Title: Protein content of cultured human LN229 glioblastoma cells (1 to 535 of 1071)

LN229 is a human glioblastoma cell line. These cells were grown in high-glucose DMEM with fetal bovine serum and harvested near confluence. They were lysed in deoxycholate buffer and digested with trypsin. The peptides were fractionated at high pH before LC-MS/MS to give deep coverage of the cellular proteome.

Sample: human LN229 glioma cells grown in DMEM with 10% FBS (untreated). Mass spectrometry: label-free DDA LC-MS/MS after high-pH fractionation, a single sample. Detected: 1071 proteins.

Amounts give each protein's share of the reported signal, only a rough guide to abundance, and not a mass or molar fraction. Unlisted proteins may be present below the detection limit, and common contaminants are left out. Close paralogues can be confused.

VIM: 7.5%; PKM: 6.3%; H4C1: 4.8%; MYH9: 4.4%; ACTB: 3.4%; GAPDH: 2.7%; TUBB: 2.4%; TUBA1B: 2.2%; H2AC4/H2AC12/H2AC11/…: 2.1%; LDHA: 1.9%; LMNA: 1.7%; ANXA2/ANXA2P2: 1.7%; FLNA: 1.3%; EEF2: 1.3%; EEF1A1P5/EEF1A1: 1.3%; PPIA: 1.2%; GSTP1: 1.1%; TPI1: 1.1%; HSPD1: 1.1%; ENO1: 1.1%; HSP90AA1: 1%; PGK1: 0.99%; H3C15/H3-4/H3-3A/…: 0.94%; ACTN4: 0.9%.
RPLP0/RPLP0P6: 0.86%; TKT: 0.85%; HSPA8: 0.84%; P4HB: 0.83%; ALDOA: 0.82%; ARF1/ARF3: 0.81%; MYL6: 0.79%; EEF1G: 0.65%; MDH2: 0.65%; ACTN1: 0.62%; NQO1: 0.58%; MIF: 0.58%; MYL12A/MYL12B/MYL9: 0.5%; TPM4: 0.5%; CLTC: 0.48%; TMSB4X: 0.47%; HNRNPA2B1: 0.43%; YWHAZ: 0.42%; GDI2: 0.42%; PLEC: 0.4%; TXN: 0.38%; AHNAK: 0.36%; VCP: 0.36%; YWHAE: 0.35%.
LDHB: 0.35%; NME2: 0.34%; H1-4/H1-3: 0.34%; GNAI2/GNAI3/GNAI1: 0.34%; PDIA3: 0.33%; TUBB4B/TUBB4A: 0.33%; CALU: 0.32%; HSP90AB1: 0.31%; SET/SETSIP: 0.31%; ANXA5: 0.31%; CALR: 0.3%; S100A6: 0.3%; RPS4X: 0.3%; PYGB: 0.28%; RACK1: 0.28%; HSPA9: 0.27%; HNRNPK: 0.27%; TLN1: 0.27%; EEF1D: 0.26%; RPS12: 0.26%; NIBAN2: 0.25%; AKR1B1: 0.24%; ANXA1: 0.24%; PRDX1: 0.23%.
EIF4A1: 0.23%; HNRNPM: 0.23%; TAGLN2: 0.22%; HSPA5: 0.22%; YWHAQ: 0.22%; NCL: 0.22%; CKAP4: 0.22%; DYNC1H1: 0.21%; ATP5F1B: 0.21%; RPS28: 0.2%; HSPE1: 0.2%; RPS15A: 0.2%; RPL10: 0.2%; RPL6: 0.2%; CFL1: 0.19%; RAB5C/RAB5B/RAB5A: 0.19%; PFDN2: 0.18%; DDX39A: 0.18%; RPS13: 0.18%; EIF5A/EIF5A2/EIF5AL1: 0.18%; PDIA6: 0.18%; RAP1B/RAP1A/RAP1BL: 0.18%; RPL24: 0.18%; TPM1: 0.18%.
CCT8: 0.17%; NES: 0.17%; IQGAP1: 0.16%; RPS10: 0.16%; FASN: 0.16%; RPL27A: 0.16%; MSN: 0.16%; HNRNPA0: 0.15%; PDIA4: 0.15%; HSPA1B/HSPA1A: 0.15%; FKBP1A: 0.15%; KHSRP: 0.15%; PRDX5: 0.15%; NPM1: 0.14%; DDOST: 0.14%; SLC3A2: 0.14%; H2BC13/H2BC14/H2BC15/…: 0.13%; G6PD: 0.13%; CCT7: 0.13%; PSMD8: 0.13%; ARCN1: 0.13%; ALDH1A3: 0.13%; CALM3/CALM2/CALM1: 0.13%; RNH1: 0.12%.
KPNB1: 0.12%; FLNB: 0.12%; RPN1: 0.12%; ARHGDIA: 0.12%; RPN2: 0.12%; PSMC6: 0.12%; XRCC6: 0.12%; EIF3F: 0.12%; RPL30: 0.11%; SLC25A3: 0.11%; UBC/UBB/RPS27A: 0.11%; ST13/ST13P5/ST13P4: 0.11%; SOD1: 0.11%; PTBP1/PTBP3: 0.11%; PFN1: 0.11%; RPS6: 0.1%; PRDX6: 0.1%; RPS18: 0.1%; RPL13: 0.1%; EEF1B2: 0.099%; HSPA4: 0.098%; CAPNS1: 0.098%; IDH1: 0.097%; DPYSL2: 0.096%.
CTSD: 0.095%; AARS1: 0.094%; CLIC1: 0.094%; XRCC5: 0.094%; VDAC1: 0.091%; PABPC1/PABPC3: 0.091%; PRKDC: 0.091%; PSME1: 0.089%; RRBP1: 0.089%; PEA15: 0.088%; H1-5: 0.087%; WDR1: 0.086%; TALDO1: 0.085%; FEN1: 0.085%; RPS3A: 0.084%; PA2G4: 0.084%; CCT5: 0.083%; SERPINH1: 0.083%; RABEP2: 0.082%; ETF1: 0.082%; RPS21: 0.082%; NAP1L1: 0.081%; NSDHL: 0.08%; HSP90B1: 0.08%.
MYH10: 0.079%; RAD23B: 0.078%; HPRT1: 0.078%; PPIB: 0.078%; RPS3: 0.077%; FSCN1: 0.076%; DSTN: 0.076%; M6PR: 0.075%; YWHAB: 0.074%; SPTBN1: 0.073%; CANX: 0.072%; HMGB1/HMGB1P1: 0.071%; COPS6: 0.07%; MAPRE1: 0.069%; HSD17B4: 0.069%; MVP: 0.068%; CBX3: 0.068%; CAND1: 0.067%; EIF4A3: 0.066%; RPL18: 0.065%; TCP1: 0.064%; RAB6B/RAB6A/RAB39A: 0.064%; RPL22: 0.063%; CAPS: 0.063%.
PSMC3: 0.063%; MYOF: 0.062%; CALD1: 0.062%; TPM3: 0.061%; ATP5PO: 0.06%; EIF2S1: 0.06%; IPO5: 0.059%; SURF4: 0.059%; SRSF5/SRSF4: 0.058%; ADSS2: 0.057%; RPL5: 0.056%; HPCAL1/HPCA: 0.056%; ARPC2: 0.055%; EPHX1: 0.055%; LGALS1: 0.055%; ATP5F1C: 0.054%; LMNB1: 0.054%; BZW2: 0.054%; RAB7A: 0.053%; RHOA: 0.053%; UBA1: 0.052%; TFRC: 0.052%; ILF2: 0.051%; SFPQ: 0.051%.
PODXL: 0.05%; GART: 0.05%; PCBP1: 0.049%; RPL17: 0.049%; NNT: 0.049%; ATP1A1/ATP1A3/ATP1A2: 0.049%; CAPZA2: 0.048%; MATR3: 0.048%; UBAP2L: 0.047%; PGD: 0.046%; ELOB: 0.045%; OTUB1: 0.045%; GPI: 0.045%; PGM1: 0.043%; COTL1: 0.043%; RPL8: 0.043%; CYB5R3: 0.043%; VCL: 0.043%; MAP4: 0.042%; YWHAH: 0.042%; RPL27: 0.042%; RAN: 0.042%; RAB11A/RAB11B: 0.041%; HDLBP: 0.041%.
LRPPRC: 0.041%; GNS: 0.041%; GNA11/GNAQ: 0.041%; ERP29: 0.041%; PAICS: 0.04%; PTMA: 0.04%; RCN1: 0.039%; SEPTIN2: 0.039%; SPTAN1: 0.039%; RPL14: 0.038%; STRAP: 0.038%; MRPL12: 0.038%; TUFM: 0.037%; ETFA: 0.037%; GLUD2/GLUD1: 0.037%; PHGDH: 0.036%; TUBB3: 0.036%; SNRPF: 0.036%; GPNMB: 0.035%; HNRNPA1/HNRNPA1L2/HNRNPA1L3: 0.035%; MCM2: 0.035%; CD44: 0.034%; CCT2: 0.034%; EHD2: 0.034%.
DHX9: 0.033%; PPP2R1A: 0.033%; DDX3X: 0.033%; HINT1: 0.033%; HADHA: 0.033%; SND1: 0.033%; PSMD6: 0.032%; SLC38A2: 0.032%; SKP1: 0.032%; PGAM1/PGAM2: 0.032%; UBE2N/UBE2NL: 0.032%; TMED9: 0.032%; SEC11A: 0.032%; PABPC4: 0.032%; SCP2: 0.031%; GBP2/GBP1: 0.031%; SH3BGRL: 0.031%; PRDX3: 0.031%; ANXA4: 0.031%; HNRNPL: 0.031%; KIF5B: 0.031%; EIF3A: 0.031%; GANAB: 0.031%; YARS1: 0.03%.
LTA4H: 0.03%; ITGA3: 0.03%; FKBP3: 0.03%; SYNM: 0.03%; HYOU1: 0.03%; SERBP1: 0.03%; ESYT1: 0.03%; SBDS: 0.03%; CAV1: 0.029%; MAGOHB/MAGOH: 0.029%; CLASP1: 0.029%; NUCB2: 0.029%; S100A16: 0.029%; AKAP12: 0.029%; PSAP: 0.029%; S100A11: 0.029%; RPL26L1/RPL26: 0.028%; CAVIN1: 0.028%; GALK1: 0.028%; RPS25: 0.027%; DUT: 0.027%; ITPR3: 0.027%; ARMC9: 0.027%; ATP1B1: 0.027%.
MCM3: 0.027%; CTPS1: 0.027%; RPSA: 0.027%; TMEM33: 0.027%; HSPH1: 0.027%; RAB1B: 0.026%; CAP1: 0.026%; MTHFD1: 0.026%; HNRNPU: 0.026%; RPS20: 0.026%; PRDX2: 0.026%; EIF5: 0.026%; PPFIBP1: 0.025%; HNRNPD: 0.025%; AHCY: 0.025%; COX4I1: 0.025%; TPM2: 0.025%; PCBP2/PCBP3: 0.025%; YWHAG: 0.024%; HARS1: 0.024%; NPLOC4: 0.024%; HSD17B10: 0.024%; MLPH: 0.024%; BSG: 0.024%.
XPO1: 0.023%; SLC25A5: 0.023%; DDB1: 0.023%; VBP1: 0.022%; RPL10A: 0.022%; RPS11: 0.022%; APMAP: 0.022%; RTN4: 0.022%; CNN3: 0.021%; EIF3C/EIF3CL: 0.021%; RPS2: 0.021%; SEPTIN9: 0.021%; RPL7: 0.021%; RPL15: 0.021%; ATP5F1A: 0.021%; APEX1: 0.021%; RBBP7: 0.021%; TTYH3: 0.021%; RPL34: 0.02%; MAP2K2: 0.02%; PSMD12: 0.02%; ACTR2: 0.02%; TXNRD1: 0.02%; PFKP: 0.02%.
THRAP3: 0.02%; PSMD11: 0.02%; TPP1: 0.02%; UCHL1: 0.02%; HSPB1: 0.019%; PSMA5: 0.019%; PFDN4: 0.019%; GTF2I: 0.019%; CDC42: 0.019%; MARS1: 0.019%; CSE1L: 0.019%; IMMT: 0.019%; PPA1: 0.019%; YBX1: 0.019%; ERP44: 0.019%; KPNA4: 0.018%; MACROH2A1: 0.018%; ACLY: 0.018%; PRPF8: 0.018%; SMC3: 0.018%; ANXA7: 0.018%; GNB2/GNB4: 0.018%; ATP6V1A: 0.018%; KARS1: 0.018%.
ANXA6: 0.018%; MAP1B: 0.018%; SEC61A1/SEC61A2: 0.018%; SSBP1: 0.017%; TPD52L2: 0.017%; ESD: 0.017%; DYNLL1: 0.017%; MACF1: 0.017%; SMC4: 0.017%; GET3: 0.017%; PSMD13: 0.017%; PRKCSH: 0.017%; DNM1L: 0.017%; DHX15: 0.017%; DCTN1: 0.017%; ARPC5L: 0.016%; RTCB: 0.016%; RPS7: 0.016%; PSMC5: 0.016%; HNRNPH1: 0.016%; PARP1: 0.016%; PFKM: 0.016%; SCAMP3: 0.016%; MDH1: 0.015%.
ATP2A2: 0.015%; EIF4G2: 0.015%; ZMPSTE24: 0.015%; TARDBP: 0.015%; LRRFIP1: 0.015%; RPL18A: 0.015%; ARHGEF1: 0.015%; PLS3: 0.015%; TUBB2B: 0.015%; UBE2L3/UBE2L5: 0.015%; FKBP4: 0.015%; RPLP2: 0.015%; SYNCRIP: 0.015%; TMPO: 0.014%; GCN1: 0.014%; G3BP1: 0.014%; ALDH7A1: 0.014%; ATAD3A/ATAD3B: 0.014%; MANF: 0.014%; EHD4: 0.014%; DYNC1LI2: 0.014%; PTGES3: 0.014%; CTNNB1: 0.014%; HNRNPC: 0.014%.
CUL4B: 0.014%; FKBP15: 0.014%; RPL23A: 0.014%; NSF: 0.014%; MTCH2: 0.014%; SRRT: 0.014%; RANGAP1: 0.014%; ATL3: 0.014%; GSN: 0.014%; USP9X/USP9Y: 0.014%; MCM6: 0.014%; NOP56: 0.013%; AP2B1: 0.013%; ITGB1: 0.013%; RPS19: 0.013%; KLC1: 0.013%; ETFB: 0.013%; RPL3: 0.013%; HADH: 0.013%; UBR4: 0.013%; DCTN4: 0.013%; FLOT1: 0.013%; NUDC: 0.013%; DDX17: 0.013%.
XPO7: 0.013%; NSFL1C: 0.013%; TXNL1: 0.013%; LIMA1: 0.012%; VARS1: 0.012%; PPM1G: 0.012%; TECR: 0.012%; HK1: 0.012%; DDX5: 0.012%; ATP6V1E1/ATP6V1E2: 0.012%; CSRP1: 0.012%; IQGAP2: 0.012%; PSME2: 0.012%; PACSIN2: 0.012%; TMOD3: 0.012%; GALNT2: 0.012%; SLK: 0.012%; RPS14: 0.012%; STMN1: 0.012%; SNX2: 0.012%; RAB10: 0.011%; CAT: 0.011%; MARCKS: 0.011%; LAMB1: 0.011%.
KTN1: 0.011%; GSTO1: 0.011%; SF3A1: 0.011%; SSB: 0.011%; FH: 0.011%; CTNNA1: 0.011%; P4HA2: 0.011%; ATOX1: 0.011%; NAA15: 0.011%; LGALS3: 0.011%; LONP1: 0.011%; TBCA: 0.011%; NIBAN1: 0.011%; ARPC4: 0.011%; AKT3: 0.011%; GNPAT: 0.011%; CCT6A: 0.011%; TXLNA: 0.01%; PLOD2: 0.01%; CNPY2: 0.01%; SCARB2: 0.01%; IPO9: 0.01%; NONO: 0.01%; USP7: 0.01%.
RARS1: 0.01%; RPS16: 0.01%; PRKAR1A: 0.01%; DBNL: 0.01%; EIF3L: 0.01%; SLC25A24: 0.01%; PSMC2: 0.01%; UGDH: 0.01%; UFD1: 0.0099%; UACA: 0.0099%; CYP51A1: 0.0099%; SAR1B: 0.0099%; SLC25A11: 0.0099%; PLOD3: 0.0098%; TRIOBP: 0.0097%; EIF4H: 0.0097%; PTPN1: 0.0096%; NUP93: 0.0095%; STIP1: 0.0095%; GLS: 0.0094%; ABCF1: 0.0094%; EPRS1: 0.0094%; TMEM43: 0.0093%; UTRN: 0.0093%.
ATP5PD: 0.0093%; VTI1B: 0.0092%; CTNNBL1: 0.0092%; ACTR3: 0.0092%; VPS35: 0.0091%; CBFB: 0.0091%; TARS1: 0.0091%.

Vimentin, the intermediate filament typical of mesenchymal-like glioma cells, heads the list. Glycolytic enzymes (pyruvate kinase, GAPDH, lactate dehydrogenase A, triosephosphate isomerase, enolase, phosphoglycerate kinase and aldolase) rank highly, alongside histones and cytoskeletal proteins.